== Sus scrofa 60S acidic ribosomal protein P1 (RPLP1) ==

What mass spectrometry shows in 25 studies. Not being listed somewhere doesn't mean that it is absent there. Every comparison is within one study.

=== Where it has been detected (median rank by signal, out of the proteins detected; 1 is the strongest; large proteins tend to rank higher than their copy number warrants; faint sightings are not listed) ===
  distal colon [rank 22 of 3200 (1 study)]
  muscle satellite cells [rank 34 of 2700 (1 study)]
  airway leukocytes [rank 210 of 2400 (1 study)]
  skeletal muscle [rank 210 of 1400 (3 studies, 200 to 360)]
  longissimus dorsi muscle [rank 420 of 5100 (1 study)]
  adenohypophysis [rank 310 of 2600 (1 study)]
  jejunum [rank 400 of 3500 (1 study)]
  lung lower lobe [rank 400 of 3200 (1 study)]
  lung upper lobe [rank 400 of 2900 (1 study)]
  ileum [rank 420 of 3300 (1 study)]
  peripheral blood mononuclear cells [rank 410 of 2800 (1 study)]
  triceps brachii muscle [rank 240 of 950 (1 study)]
  skeletal muscle (upper arm) [rank 330 of 1600 (1 study)]
  skeletal muscle (thigh) [rank 360 of 1700 (1 study)]
  biceps femoris muscle [rank 260 of 910 (1 study)]
  stomach pylorus [rank 500 of 3000 (1 study)]
  heart left ventricle [rank 460 of 2400 (2 studies, 330 to 580)]
  stomach fundus [rank 480 of 2400 (1 study)]
  left atrium [rank 700 of 5200 (1 study)]
  right atrium [rank 740 of 5200 (1 study)]
  left ventricle [rank 730 of 5000 (1 study)]
  heart [rank 430 of 1700 (3 studies, 400 to 1300)]
  IPEC-J2 cells (Sus scrofa with Salmonella enterica) [rank 480 of 2100 (1 study)]
  lung [rank 700 of 4200 (2 studies, 290 to 1100)]
  liver [rank 420 of 1500 (1 study)]
  skeletal muscle [rank 310 of 780 (1 study)]
  right ventricle [rank 820 of 5000 (1 study)]
  IPEC-J2 cells [rank 560 of 2000 (1 study)]
  articular cartilage [rank 320 of 520 (1 study)]
  breast [rank 670 of 2200 (1 study)]
  endometrium [rank 1400 of 5100 (1 study)]
  artery [rank 1000 of 2100 (1 study)]
  granulosa cells [rank 1500 of 3700 (2 studies, 870 to 2100)]
  liver [rank 1100 of 1900 (1 study)]
  anterior pituitary cells [rank 3700 of 6400 (1 study)]

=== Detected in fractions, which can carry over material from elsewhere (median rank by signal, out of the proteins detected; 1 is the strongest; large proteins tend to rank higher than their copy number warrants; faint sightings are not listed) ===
  liver, microsomes [rank 62 of 1000 (2 studies, 38 to 87)]

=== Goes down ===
  6 months vs 0 months old, large-body Lijiang pigs — longissimus dorsi muscle of large-body Lijiang pigs — 1.6× (n=3)
  6 months vs 0 months old, small-body Lijiang pigs — longissimus dorsi muscle of small-body Lijiang pigs — 1.6× (n=3)